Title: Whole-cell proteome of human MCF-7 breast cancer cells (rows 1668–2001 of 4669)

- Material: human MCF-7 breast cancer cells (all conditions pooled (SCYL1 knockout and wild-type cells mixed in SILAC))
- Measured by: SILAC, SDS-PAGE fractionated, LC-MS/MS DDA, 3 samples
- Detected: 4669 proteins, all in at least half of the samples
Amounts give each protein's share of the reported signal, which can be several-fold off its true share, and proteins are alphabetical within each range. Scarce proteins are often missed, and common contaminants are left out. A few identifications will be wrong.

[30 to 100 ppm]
- AACS
- ABHD10
- ACBD3
- ACOT13
- ACOT9
- ACSF3
- ADH5
- ADIRF
- AGO2
- AHCYL1/AHCYL2
- AK1
- AKR1A1
- AKR7A2
- ANAPC1
- ANK3
- ANKRD17
- ANLN
- ANXA11
- AP1S2
- APLP2
- ARFIP2
- ARL2
- ARPP19
- ATL2
- ATP1B1
- ATP5PF
- ATP6AP2
- ATXN7L3B
- B3GAT3
- BCCIP
- BDH1
- BOD1L1
- C8orf82
- CALU
- CAPN2
- CARHSP1
- CBR3
- CCDC6
- CD276
- CDC42BPB
- CDK5RAP3
- CELSR2
- CFL2
- CHCHD1
- CHD8
- CHLSN
- CIRBP
- CIT
- CLDN3
- CLINT1
- CLNS1A
- CLTA
- CMTR1
- CNOT9
- COG1
- COPS3
- COPS6
- COPS7A
- COPS8
- COX17
- COX19
- CPSF1
- CPT2
- CRNKL1
- CROCC
- CSNK1A1
- CSTF1
- CTSA
- CUL4A
- CUTA
- CYP51A1
- DCAF1
- DCUN1D1
- DDR1
- DDRGK1
- DEK
- DHFR
- DHRS4
- DHX36
- DHX37
- DLG1
- DNAJA2
- DNAJC1
- DNAJC3
- DOCK7
- DOP1B
- ELOVL1
- EMC7
- EMG1
- EP400
- EPS15L1
- EPS8L2
- EXOC4
- EXOSC10
- EXOSC4
- FAHD1
- FANCD2
- FDFT1
- FDX1
- FDXR
- FKBP15
- FKBP9
- FRYL
- GALE
- GALNT6
- GATC
- GBE1
- GCDH
- GIGYF2
- GLOD4
- GLS
- GMFB
- GMPPB
- GNA13
- GNAI3
- GNB1
- GNPDA1
- GOLPH3
- GOSR2
- GRHPR
- GSE1
- GTF2A2
- HACD2
- HDAC7
- HDHD3
- HEBP2
- HGFAC
- HIBCH
- HIKESHI
- HNRNPA0
- HNRNPA3
- IDH3B
- IDH3G
- IDI1
- ILVBL
- IMPDH1
- INTS3
- IQGAP3
- ITGA2
- ITGAV
- ITPR3
- KIF21A
- KLC2
- KPNA4
- KPNA6
- LAMTOR2
- LARP4B
- LBR
- LDLR
- LEMD3
- LIG1
- LMNB2
- LRRFIP1
- LSM7
- LUC7L3
- LYPLAL1
- LYRM4
- MAN2B1
- MAP2K2
- MAP7
- MAPK1
- MCCC1
- ME2
- MED18
- MED23
- MEMO1
- METTL1
- MICOS10
- MIPEP
- MLH1
- MLKL
- MPG
- MRPL1
- MRPL22
- MRPL28
- MRPL37
- MRPL38
- MRPL40
- MRPL45
- MRPL48
- MRPL50
- MRPS10
- MRPS11
- MRPS14
- MTHFD2
- MTX2
- MYO1B
- NDUFB2
- NDUFB6
- NELFB
- NIP7
- NMT1
- NOL3
- NOLC1
- NOP56
- NOP58
- NOTCH2
- NPM3
- NTMT1
- NTPCR
- NUDCD1
- NUP153
- NUP98
- OCIAD1
- PABPN1
- PACS1
- PACSIN2
- PBK
- PDAP1
- PDE12
- PDPR
- PELP1
- PES1
- PFDN4
- PIN1
- PIP4K2C
- PLCG1
- PLPBP
- PLXNB2
- PMVK
- POFUT1
- POLR1C
- POLR2A
- POLR2J/POLR2J3/POLR2J2
- POLR2L
- PPIC
- PPME1
- PPP1CB
- PPP2R2A
- PPP2R5D
- PPP4R3A
- PRKACA/PRKACB
- PRKAR2A
- PRP4K
- PRPSAP2
- PSMF1
- PSMG1
- PSMG2
- PTPA
- PTPN23
- PTPRF
- PXN
- PYM1
- RAB22A
- RAB25
- RAB5A
- RALA
- RAP2C
- RAVER1
- RCC1
- RECQL4
- RFC2
- RFC5
- RHEB
- RHOC
- ROCK2
- RSU1
- SAR1B
- SCAMP1
- SCARB2
- SCCPDH
- SDHC
- SEC13
- SEC24D
- SEC61G
- SELENOT
- SERPINB6
- SF3B6
- SH3BGRL3
- SH3GLB2
- SKIC2
- SLC27A3
- SLC35E1
- SMCHD1
- SMG1
- SMPD4
- SNRNP70
- SNRPA
- SPRYD4
- SPTLC1
- SRI
- SRRM1
- SRSF11
- SRSF7
- SRXN1
- SSH3
- STAT3
- STK26
- STMN1
- TAB3
- TATDN1
- TBC1D9B
- TBL2
- TCEA1
- TCF25
- THOP1
- TIAL1
- TK1
- TM9SF1
- TMED5
- TMEM132A
- TMEM70
- TMEM97
- TMOD3
- TMX2
- TNPO2
- TRNT1
- TST
- TUBB6
- TUBB8
- TUBGCP2
- TXLNG
- UBE2G2
- UBE2S
- UBE2V2
- UBE4B
- UBFD1
- UBXN1
- UCHL3
- UNC13D
- UQCC6
- USP39
- UTRN
- VPS13A
- VPS28
- VWA8
- WBP11
- WDR5
- WFS1
- YKT6
- ZC3H15
- ZNF207
- ZNF217
- ZYX